**AUP1, AUP1, lipid droplet regulating VLDL assembly factor, Canis lupus**

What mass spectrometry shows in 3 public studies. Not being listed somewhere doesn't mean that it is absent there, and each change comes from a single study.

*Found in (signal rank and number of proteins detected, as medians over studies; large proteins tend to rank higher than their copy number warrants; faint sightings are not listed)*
- endothelial colony-forming cells	no. 4300 of 7200 (1 study)

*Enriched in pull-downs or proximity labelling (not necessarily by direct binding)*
- streptavidin pull-downs from canine MDCK cells stably expressing OSBP-TurboID-HA vs streptavidin pull-downs from wild-type canine MDCK cells without TurboID; OSBP-TurboID vs wild-type cells without TurboID: quantified only in DMSO (n=3)
- anti-GFP pull-downs from MDCK-C7 cells expressing tagged human claudins or GFP; claudin 1 pull-down vs GFP alone: 2x (n=4)
- anti-GFP pull-downs from MDCK-C7 cells expressing tagged human claudins or GFP; claudin 11 pull-down vs GFP alone: 7x (n=4)
- anti-GFP pull-downs from MDCK-C7 cells expressing tagged human claudins or GFP; claudin 12 pull-down vs GFP alone: 3.9x (n=4)
- anti-GFP pull-downs from MDCK-C7 cells expressing tagged human claudins or GFP; claudin 15 pull-down vs GFP alone: 3x (n=4); this study has 3 more such comparisons